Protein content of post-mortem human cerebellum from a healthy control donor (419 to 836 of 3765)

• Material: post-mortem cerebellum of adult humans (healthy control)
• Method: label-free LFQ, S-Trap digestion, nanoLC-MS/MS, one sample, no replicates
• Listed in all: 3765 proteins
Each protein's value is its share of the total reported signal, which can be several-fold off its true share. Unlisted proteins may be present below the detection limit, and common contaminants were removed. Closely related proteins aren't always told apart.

gene	amount (%)
DDX17	0.044
CAP1	0.044
ATP6V1C1	0.044
SNAP91	0.044
NDUFA13	0.044
BSG	0.044
SYNGR1	0.044
HSPA12A	0.043
NONO	0.043
ILF2	0.043
RALA	0.043
GNAS	0.043
UGP2	0.043
CAPZB	0.043
PPIB	0.042
HNRNPR	0.042
CTNNB1	0.042
RAB7A	0.042
SCGN	0.042
TPM3	0.042
DDB1	0.042
TXN	0.042
NCDN	0.042
NDUFB10	0.042
HNRNPUL2	0.042
NDUFA4	0.041
PHYHIP	0.041
HDGF	0.041
COL1A1	0.041
CRYL1	0.041
AHCYL1	0.041
ETFA	0.041
ANK3	0.041
UQCRQ	0.041
SET/SETSIP	0.041
DARS1	0.041
HP/HPR	0.04
TMPO	0.04
CAT	0.04
GNAQ	0.04
GDAP1	0.04
TLN2	0.04
HEPACAM	0.04
APEX1	0.04
ACTR3	0.04
APMAP	0.04
ATP5MF	0.04
PCCA	0.039
RPL6	0.039
CYB5R3	0.039
AQP4	0.039
PDCD6IP	0.039
DNM1L	0.039
PDXP	0.039
KHSRP	0.039
NDUFA10	0.039
PCMT1	0.039
ECHS1	0.038
CD9	0.038
DDX1	0.038
RPS9	0.038
PPT1	0.038
LETM1	0.038
KCTD12	0.038
ABHD10	0.037
PGAM2	0.037
PNP	0.037
UQCRB	0.037
EPHX1	0.037
PDHB	0.037
PDXK	0.037
ATP5MJ	0.037
VCL	0.036
DAO	0.036
SIRT2	0.036
KNDC1	0.036
MT3	0.036
GNAI2	0.036
DDX39B/DDX39A	0.036
PPA1	0.036
AHCY	0.036
SRCIN1	0.036
ATP5ME	0.036
CSTB	0.036
EEA1	0.035
SRI	0.035
NDRG3	0.035
CD59	0.035
CLU	0.035
CAPN1	0.035
SYNPR	0.035
OTUB1	0.035
SLC4A1	0.035
FTL	0.035
AIFM1	0.035
MCAM	0.034
RACK1	0.034
CORO2B	0.034
H2AZ2/H2AZ1	0.034
TLN1	0.034
EHD1	0.034
TIMM44	0.034
ATP6V1D	0.034
HACD3	0.034
AP3D1	0.034
AFG3L2	0.033
TRMT61B	0.033
RPS3	0.033
NME1	0.033
NDUFS5	0.033
FARSA	0.033
NDUFS3	0.033
SLC39A10	0.033
CADPS2	0.033
PPP1R7	0.033
PTMA	0.032
NHERF1	0.032
PSAT1	0.032
DCTN2	0.032
RPN1	0.032
CTSB	0.032
DYNLL2	0.032
FGB	0.032
PSMA6	0.032
RPS25	0.032
KIF5C	0.032
RAB10	0.031
TMOD2	0.031
SH3GLB2	0.031
KPNB1	0.031
RPL4	0.031
USP5	0.031
BCAP31	0.031
PTPA	0.03
NDUFB4	0.03
PAFAH1B3	0.03
PITPNA	0.03
LRP1	0.03
SRSF1	0.03
VAPB	0.03
HOMER3	0.03
PARP1	0.03
MAPRE2	0.03
NIPSNAP1	0.03
MYO18A	0.03
SDHB	0.03
RPL10A	0.03
ATP2B4	0.03
RPL5	0.03
HSPA4L	0.03
H1-5	0.03
PRRT2	0.03
PTGDS	0.029
FUBP1	0.029
TBCA	0.029
SUCLG1	0.029
TTN	0.029
RBP1	0.029
PURA	0.029
GYG1	0.029
MAP2K1	0.029
EIF5A/EIF5AL1/EIF5A2	0.029
ATP5MK	0.029
CYFIP2	0.029
EPB41L2	0.029
DDX6	0.028
CAP2	0.028
NDUFS6	0.028
PI4KA	0.028
NDUFS7	0.028
DSTN	0.028
ROCK2	0.028
NAPG	0.028
OXR1	0.028
CRABP1	0.028
TRIM2	0.028
SEPTIN11	0.028
SV2B	0.028
RNH1	0.028
MAOB	0.027
CRAT	0.027
CBS	0.027
CTBP1	0.027
GLO1	0.027
SOD1	0.027
MAG	0.027
PCYOX1	0.027
DGLUCY	0.027
ACADVL	0.027
GNA11	0.027
EIF4A3	0.027
GRB2	0.027
PABPC1	0.027
SORD	0.027
FKBP1A	0.027
DLG4	0.027
GSR	0.027
LAP3	0.027
ARF5	0.027
CAMK4	0.027
HDGFL3	0.027
NDUFA6	0.026
DPP6	0.026
ATP5MG	0.026
CKAP5	0.026
NCAM2	0.026
BLVRB	0.026
RPS8	0.026
RPH3A	0.026
NSFL1C	0.026
ACSL6	0.026
SEPTIN6	0.026
SLC25A22	0.026
CBR3	0.026
STRAP	0.026
LASP1	0.025
IDH3G	0.025
TST	0.025
OGDHL	0.025
TECR	0.025
DECR1	0.025
RPL13	0.025
PRKCSH	0.025
TRAP1	0.025
GRHPR	0.025
MAPRE3	0.025
NDUFB11	0.025
YARS1	0.025
HSPG2	0.025
FUS	0.025
CA8	0.025
NIPSNAP2	0.025
ANP32A	0.025
SYT12	0.025
MARCKSL1	0.025
RPL7	0.025
PHYHIPL	0.025
AKR7A2	0.025
CAPN2	0.025
NUMA1	0.025
HPRT1	0.025
MPP2	0.025
ATP5F1D	0.025
TMSB4X	0.025
SELENBP1	0.025
DMXL2	0.024
COL6A1	0.024
CST3	0.024
NTM	0.024
TRIM28	0.024
MTCL3	0.024
HNRNPDL	0.024
SARS1	0.024
PFN2	0.024
RPLP2	0.024
KTN1	0.024
FLOT1	0.024
XPO1	0.024
HNRNPA0	0.024
MTHFD1	0.024
KCND2	0.024
AP3B2	0.024
TTYH1	0.024
PSAP	0.024
KIAA0513	0.024
ERLIN2	0.024
PAICS	0.024
PDHX	0.024
TPR	0.024
PEA15	0.023
PACSIN2	0.023
ESD	0.023
RPS3A	0.023
ATIC	0.023
ACAA2	0.023
EEF1A2	0.023
HIBADH	0.023
COX7A2L	0.023
PRKCA	0.023
RTN3	0.023
DST	0.023
COX5A	0.023
IARS2	0.023
ATP2B3	0.023
NDUFC2/NDUFC2-KCTD14	0.023
NDUFV2	0.023
RHOB	0.023
PSMD2	0.023
HSPB1	0.023
HMGB2	0.023
GNAI1	0.023
RPL23A	0.023
PGLS	0.023
NUDC	0.023
HINT1	0.023
SRP9	0.023
REEP5	0.023
CORO1C	0.023
SYNGR3	0.022
TAGLN	0.022
CASK	0.022
PCLO	0.022
MAT2A	0.022
HMGN2	0.022
NADK2	0.022
PRKCG	0.022
DYNC1I1	0.022
FARSB	0.022
ELAVL1	0.022
RPLP0/RPLP0P6	0.022
PA2G4	0.022
CACNA2D1	0.022
DYNC1LI2	0.022
TPM1	0.022
FGA	0.022
TJP2	0.022
LIN7A	0.022
GJA1	0.022
NDUFA8	0.022
HUWE1	0.021
TPP1	0.021
RPL7A	0.021
NDUFB9	0.021
NPM1	0.021
GPX4	0.021
CORO1A	0.021
FGG	0.021
IGHM	0.021
HNRNPH3	0.021
RPS11	0.021
KHDRBS1	0.021
AGL	0.021
SSBP1	0.021
ACTN1	0.021
CACYBP	0.021
PCBP1	0.021
MTCH1	0.021
FDPS	0.021
NDUFS8	0.021
GLOD4	0.021
RNF213	0.021
IDH1	0.021
ARPC1A	0.02
DNAJC6	0.02
USP14	0.02
CUL3	0.02
ATP5PF	0.02
GARS1	0.02
COPS2	0.02
KIF21A	0.02
RAB3D	0.02
TUBB8	0.02
TBCB	0.02
RPS6	0.02
CLASP2	0.02
RBMX	0.02
ARHGEF33	0.02
TFAM	0.02
SRSF2	0.02
OPCML	0.02
CMAS	0.02
LRRC47	0.02
CBLN1	0.02
SAMM50	0.02
DDX5	0.02
CSE1L	0.02
CNTN2	0.02
NDUFB6	0.02
MYL6	0.02
SCCPDH	0.02
RAB6B	0.02
HSD17B4	0.02
SHANK1	0.02
EIF3A	0.02
PFN1	0.02
CPNE3	0.02
ABLIM1	0.02
GGH	0.02
IGSF21	0.019
ACAT2	0.019
AP2S1	0.019
OMG	0.019
MPI	0.019
KBTBD11	0.019
PSMA7	0.019
PRPF8	0.019
C3	0.019
SBF1	0.019
RPS4X/RPS4Y1	0.019
EWSR1	0.019
LMAN1	0.019
PALM	0.019
BIN1	0.019
PSPC1	0.019
SLC25A6	0.019
DMTN	0.019
ADH5	0.019
ARL3	0.019
TXNL1	0.019
RPL8	0.019
NAP1L4	0.019
CCAR2	0.019
STMN1	0.019
ALDH4A1	0.019
HIBCH	0.019
HSPH1	0.019
TWF2	0.019
LONP1	0.019
MAPK3	0.019
MYEF2	0.019
RUFY3	0.019
RPS2	0.019
COPS4	0.019
MACROH2A2	0.019
PITHD1	0.019
RBM14	0.019
API5	0.019
GPR37L1	0.019